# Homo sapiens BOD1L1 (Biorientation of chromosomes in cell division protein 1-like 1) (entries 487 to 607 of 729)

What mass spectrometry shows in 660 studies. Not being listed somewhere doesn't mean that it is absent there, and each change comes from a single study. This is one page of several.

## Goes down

• monocyte-derived myeloid cells from healthy human blood donors vs monocytes from healthy human blood donors | M2 macrophages vs monocytes | 2.6× (n=3)
• human MDA-MB-231 breast cancer cells | CD44 siRNA knockdown vs control | 1.3× (n=3)
• human MDA-MB-231 breast cancer cells | palbociclib (7 days) vs DMSO, in serum-containing medium | 1.4× (n=2)
• human MDA-MB-231 breast cancer cells | palbociclib (7 days) vs DMSO, serum-free medium for the last 24 h | 1.5× (n=3)
• human MDA-MB-231 triple-negative breast cancer cells | TR-57 (150 nM, 48 h) vs DMSO vehicle | 1.7× (n=11)
• human OV231 ovarian cancer cells | wheldone (1 µM, 24 h) vs DMSO | 1.5× (n=3)
• human ReNcell neural stem cells differentiated into neurons | day 3 vs day 0 of neuronal induction, 2D culture | 1.4× (n=2)
• human ReNcell neural stem cells differentiated into neurons | day 8 vs day 0 of neuronal induction, 2D culture | 1.5× (n=2)
• human ReNcell neural stem cells differentiated into neurons | day 18 vs day 0 of neuronal induction, 2D culture | 1.6× (n=2)
• human ReNcell neural stem cells differentiated into neurons | day 3 vs day 0 of neuronal induction, 3D culture | 1.6× (n=2); this study has 2 more such comparisons
• human SH-SY5Y neuroblastoma cells | FT671 vs DMSO, undifferentiated | 1.7× (n=3)
• human THP-1 cells | Semliki Forest virus infection vs mock | 2.4× (n=4)
• PMA-differentiated human THP-1 macrophages vs human THP-1 cells | PMA-differentiated M0 macrophages vs undifferentiated THP-1 monocytes | 1.6× (n=3)
• human U937 promonocytic cells | DON vs untreated | 1.4× (n=3)
• human U937 promonocytic cells | DON plus prostratin vs untreated | 1.6× (n=3)
• human WI-38 fibroblast cells | aging vs control | 1.8×

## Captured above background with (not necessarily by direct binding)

• streptavidin pull-downs of biotinylated proteins from human A549 cells expressing BRD9-TurboID vs streptavidin pull-downs of biotinylated proteins from human A549 cells expressing mCherry-TurboID | BRD9-TurboID vs mCherry-TurboID control | 2.5× (n=3)
• streptavidin pull-downs of biotinylated proteins from human AD-293 cells transiently expressing BirA* fusions, grown with biotin | BirA*-TLK2 pull-down vs BirA* alone | 3.6× (n=9)
• immunoprecipitates from human chronic lymphocytic leukemia cells vs immunoprecipitates from human B-cell lysates | TCL1A antibody pull-down vs IgG isotype control | quantified only in CLL TCL1A IP (n=3)
• anti-V5 pull-downs from human COV318 ovarian cancer cells | V5-CT45 pull-down vs V5 alone | quantified only in COV318 V5-CT45 (n=3)
• streptavidin pull-downs of biotinylated proteins from fixed human cultured cells | XIST RNA FISH+ labeling vs control | 3.2× (n=3)
• streptavidin pull-downs of biotinylated proteins from human HAP1 cells | TurboID-PARP7 pull-down vs parental cells without TurboID | quantified only in TurboID-PARP7 (n=3)
• co-immunoprecipitations from human HEK293 cells | PLPBP co-immunoprecipitation vs control IgG | quantified only in PLPBP IP (n=4)
• GFP-Trap pull-downs from nuclear-enriched extracts of human HEK293 Flp-In T-REx cells | eGFP-FAN1 pull-down vs parental cells without GFP-FAN1 | 7.6× (n=4)
• human HEK293T cells, nucleus proximity-labeling samples | BmTyr with Cu labeling vs untransfected | quantified only in BmTyr Cu (n=3)
• endogenous immunoprecipitations from human HEK293T cells | RBBP5 IP vs IgG control IP | quantified only in RBBP5 IP (n=3)
• endogenous immunoprecipitations from human HEK293T cells | SETD1A IP vs IgG control IP | quantified only in SETD1A IP (n=3)
• streptavidin pull-downs from human HEK293T cells transiently expressing BirA* fusion proteins | BirA*-CoREST1 pull-down vs BirA*-NLS | 2.1× (n=3)
• human 293T cells | organic solvent extraction of cross-linked nucleic acid-protein complexes vs total cell lysate | 5.3× (n=3)
• anti-FLAG pull-downs from human HEK293T cells | FLAG-Nup50 (aa 1-120) pull-down vs empty vector | quantified only in FLAG-Nup50 1-120 (n=3)
• streptavidin pull-downs of biotinylated proteins from live human HEK293T cells expressing APEX2 constructs | APEX2-lamin A fusion vs free APEX2 | 3.2× (n=4)
• streptavidin pull-downs from paraformaldehyde-fixed human HEK293T cells expressing lamin A, labelled in trans with scFv-APEX2 | SunTag-lamin A vs untagged lamin A | 3.4× (n=3)
• anti-FLAG pull-downs from human HEK293T cells | NUDT5-3xFlag pull-down vs untagged control pull-down | 2× (n=3, technical repeats)
• streptavidin pull-downs of biotinylated proteins from human MRC-5/hTERT lung fibroblasts expressing TurboID fusions | IRF9-TurboID vs TurboID-GFP, both with IFN-α2 for 20 min | 6.4× (n=3)
• streptavidin pull-downs of biotinylated proteins from human MRC-5/hTERT lung fibroblasts expressing TurboID fusions | IRF9-TurboID vs TurboID-GFP, both with IFN-α2 for 120 min | 5.6× (n=3)
• anti-EVI1 immunoprecipitates from nuclear lysates of human MUTZ3 cells vs IgG control immunoprecipitates from nuclear lysates of human MUTZ3 cells | EVI1 IP vs IgG IP, in 4x PLASS control cells | quantified only in EVI1 IP PLASS (n=3)
• anti-V5 pull-downs from human OVCAR5 ovarian cancer cells | V5-CT45 pull-down vs V5 alone | quantified only in OVCAR5 V5-CT45 (n=3)
• streptavidin pull-downs of biotinylated proteins from human RPE1 cells stably expressing mCherry-p62 | miniTurbo-mCherry-p62 proximity labelling vs mCherry-p62 without miniTurbo | 2.3× (n=4)
• streptavidin pull-downs from human U2OS Flp-In T-REx cells expressing TurboID fusions, induced with tetracycline for 24 h | TurboID-TAp53β pull-down vs TurboID alone | 3.6× (n=3)
• streptavidin pull-downs from human U2OS Flp-In T-REx cells expressing TurboID fusions, induced with tetracycline for 24 h | TurboID-TAp53γ pull-down vs TurboID alone | 2× (n=3)
• streptavidin pull-downs from human U2OS Flp-In T-REx cells expressing TurboID fusions, induced with tetracycline for 24 h | TurboID-Δ133p53α pull-down vs TurboID alone | 2.8× (n=3)
• streptavidin pull-downs from human U2OS Flp-In T-REx cells expressing TurboID fusions, induced with tetracycline for 24 h | TurboID-Δ133p53β pull-down vs TurboID alone | 2.4× (n=3)
• streptavidin pull-downs from human U2OS Flp-In T-REx cells expressing TurboID fusions, induced with tetracycline for 24 h | TurboID-Δ40p53α pull-down vs TurboID alone | 3.6× (n=3)

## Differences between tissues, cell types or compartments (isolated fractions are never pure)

• Homo sapiens A549 cells | late vs early endosomes, infected without amphotericin B | 1.8× higher (n=3)
• Homo sapiens | blood outgrowth endothelial cells vs umbilical vein endothelial cells, both untreated | 1.5× lower (n=3)
• Homo sapiens CD4+ T cells | nucleus vs cytosol, resting cells | 5.7× higher (n=3)
• Homo sapiens | fibroblasts vs iPSCs | 1.5× lower (n=3)
• Homo sapiens | foreskin fibroblasts vs HS980 embryonic stem cells | 1.4× lower (n=3)
• Homo sapiens foreskin fibroblasts | nuclear vs cytoplasmic fraction, mock-infected | 6.3× higher (n=3)
• Homo sapiens HEK293F cells | nuclear fraction vs cytoplasmic fraction | 8× higher (n=4)
• human HEK293T cells expressing cleavable epitope-tagged REEP5 | microsomes vs cell lysate | 1.4× lower (n=3)
• human HEK293T cells expressing cleavable epitope-tagged SEC61b | microsomes vs cell lysate | 1.9× lower (n=3)
• Homo sapiens | HUVECs vs iPSCs | 2.5× lower (n=3)
• human neural stem cells | nucleus vs whole cell input | 1.9× higher (n=4)
• human neural stem cells | nucleus vs cytosol | 3× higher (n=4)
• Homo sapiens | PC3 vs 22RV1 cells, both vehicle controls in full medium | 2.8× lower (n=2)
• Homo sapiens | RKO cells vs iPSCs | 2.5× lower (n=3)
• Homo sapiens | subacromial bursa vs supraspinatus tendon | 1.8× lower (n=7)

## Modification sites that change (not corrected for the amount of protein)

• K2910 acetylation (Q8NFC6): human HAP1 cells | MS-275 (3 µM, 6 h) vs untreated | 1.4× higher (n=3)
• K2910 acetylation (Q8NFC6): human HAP1 cells | MS-275 (3 µM, 24 h) vs untreated | 1.8× higher (n=3)
• K2910 acetylation (Q8NFC6): human JJN3 multiple myeloma cells | KANSL2 knockout vs wild type | 1.5× lower (n=4)
• K3023 acetylation (Q8NFC6): human JJN3 multiple myeloma cells | KANSL2 knockout vs wild type | 1.7× lower (n=4)
• K3047 acetylation (Q8NFC6): human JJN3 multiple myeloma cells | KANSL2 knockout vs wild type | 1.6× lower (n=4)
• K321 acetylation (Q8NFC6): human HAP1 cells | MS-275 (3 µM, 24 h) vs untreated | 1.3× lower (n=3)
• K331 acetylation (Q8NFC6): human HAP1 cells | MS-275 (3 µM, 24 h) vs untreated | 1.8× higher (n=3)
• K616 acetylation (Q8NFC6): human JJN3 multiple myeloma cells | KANSL2 knockout vs wild type | 1.3× lower (n=4)
• S1017 phosphorylation (Q8NFC6): human BL-2 Burkitt lymphoma cells | 30 min anti-IgM stimulation vs unstimulated, both with DMSO solvent | 2.1× higher (n=2)
• S1017 phosphorylation (Q8NFC6): human D425 medulloblastoma cells | Prostetin (250 nM, 1 h) vs DMSO, both stimulated with bFGF | 1.7× lower (n=3)
• S105 phosphorylation (Q8NFC6): human BL-2 Burkitt lymphoma cells | 30 min anti-IgM stimulation vs unstimulated, both with DMSO solvent | 2× higher (n=2)
• S1077 phosphorylation (Q8NFC6): human A549 cells | HBSS starvation (1 h) vs fed DMEM | 2.3× higher (n=6)
• S1077 phosphorylation (Q8NFC6): human BL-2 Burkitt lymphoma cells | 30 min anti-IgM stimulation vs unstimulated, both with DMSO solvent | 2.1× higher (n=2)
• S1077 phosphorylation (Q8NFC6): human BT-474 cells | 10% serum (10 min) vs untreated | 2.6× higher (n=4)
• S1077 phosphorylation (Q8NFC6): human cardiac myocytes (HCM) in culture | 10% serum (10 min) vs untreated | 1.8× higher (n=4)
• S1077 phosphorylation (Q8NFC6): human D425 medulloblastoma cells | bFGF (50 ng/ml, 5 min) vs PBS, both with DMSO pretreatment | 1.5× higher (n=3)
• S1077 phosphorylation (Q8NFC6): human D425 medulloblastoma cells | bFGF (50 ng/ml, 5 min) vs PBS, both with Prostetin pretreatment | 1.5× higher (n=3)
• S1077 phosphorylation (Q8NFC6): human DLD-1 cells | 10% serum (10 min) vs untreated | 3.2× higher (n=4)
• S1077 phosphorylation (Q8NFC6): human HaCaT cells | 10% serum (10 min) vs untreated | 4.7× higher (n=4)
• S1077 phosphorylation (Q8NFC6): human ML-1 cells | 10% serum (10 min) vs untreated | 2.4× higher (n=4)
• S1077 phosphorylation (Q8NFC6): human MM.1S multiple myeloma cells | z-VAD-FMK added to carfilzomib vs carfilzomib alone | 1.8× higher (n=3)
• S1077 phosphorylation (Q8NFC6): human retinal pigment epithelial cells | okadaic acid vs untreated | 1.6× higher (n=3)
• S1077 phosphorylation (Q8NFC6): human RPE1 epithelial cells | DYRK1B-SFB overexpression (doxycycline, 36 h) vs DYRK1B control line | 1.5× lower (n=2)
• S1077 phosphorylation (Q8NFC6): human skin-derived mast cells cultured from skin | SCF (8 min) vs untreated | 2.1× higher (n=3)
• S1077 phosphorylation (Q8NFC6): human skin-derived mast cells cultured from skin | SCF (30 min) vs untreated | 2.7× higher (n=3)
• S1077 phosphorylation (Q8NFC6): human skin-derived mast cells cultured from foreskin tissue | SCF (8 min) vs untreated | 2.1× higher (n=3)
• S1077 phosphorylation (Q8NFC6): human skin-derived mast cells cultured from foreskin tissue | SCF (30 min) vs untreated | 2.7× higher (n=3)
• S1077 phosphorylation (Q8NFC6): human SW-480 colorectal adenocarcinoma cells | LB-100 (4 µM, 12 h) vs untreated | 5.1× higher (n=4)
• S1108 phosphorylation (Q8NFC6): human PANC-1 pancreatic carcinoma cells | vvDD-IL2 vaccinia virus infection vs mock | 1.4× higher (n=4)
• S1108 phosphorylation (Q8NFC6): human pancreatic ductal adenocarcinoma cells | copanlisib (24 h) vs vehicle control (24 h) | 2× higher (n=3)
• S1108 phosphorylation (Q8NFC6): human pancreatic ductal adenocarcinoma cells | copanlisib plus subasumstat (24 h) vs vehicle control (24 h) | 1.6× higher (n=3)
• S1318 phosphorylation (Q8NFC6): human SW-480 colorectal adenocarcinoma cells | LB-100 (4 µM, 12 h) vs untreated | 1.5× higher (n=4)
• S1323 phosphorylation (Q8NFC6): human ML-1 cells | 10% serum (10 min) vs untreated | 15× lower (n=4)
• S1531 phosphorylation (Q8NFC6): human ACHN kidney cancer cells with RICTOR shRNA vs human ACHN kidney cancer cells with scrambled shRNA | RICTOR shRNA vs scrambled shRNA, both not irradiated | 1.9× lower (n=4)
• S1531 phosphorylation (Q8NFC6): human Jurkat T cells | activation for 6 h vs unstimulated | 2× lower (n=3)
• S1531 phosphorylation (Q8NFC6): human OVCAR5 ovarian cancer cells | cisplatin for 24 h vs untreated, V5 control cells | 2.3× lower (n=4)
• S1531 phosphorylation (Q8NFC6): human OVCAR5 ovarian cancer cells | cisplatin for 24 h vs untreated, V5-CT45 cells | 2.5× lower (n=4)
• S1531 phosphorylation (Q8NFC6): human RPE1 epithelial cells | DYRK1B-SFB overexpression (doxycycline, 36 h) vs DYRK1B control line | 1.4× lower (n=2)
• S1701 phosphorylation (Q8NFC6): human cardiac myocytes (HCM) in culture | 10% serum (10 min) vs untreated | 31× higher (n=4)
• S1701 phosphorylation (Q8NFC6): human SW-480 colorectal adenocarcinoma cells | LB-100 (4 µM, 12 h) vs untreated | 1.8× higher (n=4)
• S1703 phosphorylation (Q8NFC6): human BL-2 Burkitt lymphoma cells | 30 min anti-IgM stimulation vs unstimulated, both with DMSO solvent | 1.3× higher (n=2)
• S2037 phosphorylation (Q8NFC6): human PANC-1 pancreatic carcinoma cells | vvDD-IL2 vaccinia virus infection vs mock | 1.3× higher (n=4)
• S2128 phosphorylation (Q8NFC6): human BT-474 cells | 10% serum (10 min) vs untreated | 6.7× higher (n=4)
• S2128 phosphorylation (Q8NFC6): human HaCaT cells | 10% serum (10 min) vs untreated | 9.3× higher (n=4)
• S2203 phosphorylation (Q8NFC6): human pancreatic ductal adenocarcinoma cells | copanlisib (24 h) vs vehicle control (24 h) | 1.6× higher (n=3)
• S2203 phosphorylation (Q8NFC6): human pluripotent stem cells differentiating into cerebral organoids | 4 days vs 0 min of differentiation | 1.6× higher (n=4)
• S2203 phosphorylation (Q8NFC6): human pluripotent stem cells differentiating into cerebral organoids | 8 days vs 0 min of differentiation | 1.5× higher (n=4)
• S2501 phosphorylation (Q8NFC6): human BL-2 Burkitt lymphoma cells | 30 min anti-IgM stimulation vs unstimulated, both with DMSO solvent | 1.8× lower (n=2)
• S2501 phosphorylation (Q8NFC6): human Jurkat T cells | activation for 6 h vs unstimulated | 1.6× lower (n=3)
• S2501 phosphorylation (Q8NFC6): human RPE-1 retinal pigment epithelial cells | DYRK1A(WT)-SFB overexpression vs parental | 1.7× lower (n=4)
• S2501 phosphorylation (Q8NFC6): human RPE-1 retinal pigment epithelial cells | kinase-dead DYRK1A(K188R)-SFB vs wild-type DYRK1A-SFB overexpression | 1.7× higher (n=4)
• S266 phosphorylation (Q8NFC6): human PANC-1 pancreatic carcinoma cells | vvDD-IL2 vaccinia virus infection vs mock | 1.5× higher (n=4)
• S2753 phosphorylation (Q8NFC6): human ML-1 cells | 10% serum (10 min) vs untreated | 16× higher (n=4)
• S2779 phosphorylation (Q8NFC6): human SW-480 colorectal adenocarcinoma cells | LB-100 (4 µM, 12 h) vs untreated | 1.5× lower (n=4)
• S2815 phosphorylation (Q8NFC6): human A549 cells | HBSS starvation (1 h) vs fed DMEM | 1.8× higher (n=6)
• S2843 phosphorylation (Q8NFC6): human PANC-1 pancreatic carcinoma cells | vvDD-IL2 vaccinia virus infection vs mock | 1.7× higher (n=4)
• S2905 phosphorylation (Q8NFC6): human BL-2 Burkitt lymphoma cells | 30 min anti-IgM stimulation vs unstimulated, both with DMSO solvent | 1.8× lower (n=2)
• S2905 phosphorylation (Q8NFC6): human NCI-H358 lung cancer cells | MRTX1257 (24 h) vs DMSO | 1.7× lower (n=4)
• S2905 phosphorylation (Q8NFC6): human MIA PaCa-2 pancreatic cancer cells | MRTX1257 (24 h) vs DMSO | 1.5× lower (n=4)
• S2905 phosphorylation (Q8NFC6): human RPE1 epithelial cells | DYRK1B-SFB overexpression (doxycycline, 36 h) vs DYRK1B control line | 8.6× lower (n=2)
• S2905 phosphorylation (Q8NFC6): human pluripotent stem cells differentiating into cerebral organoids | 4 days vs 0 min of differentiation | 1.5× lower (n=4)
• S2905 phosphorylation (Q8NFC6): human pluripotent stem cells differentiating into cerebral organoids | 8 days vs 0 min of differentiation | 1.8× lower (n=4)
• S2932 phosphorylation (Q8NFC6): human retinal pigment epithelial cells | USP7 inhibitor (2 h) vs untreated | 1.4× higher (n=3)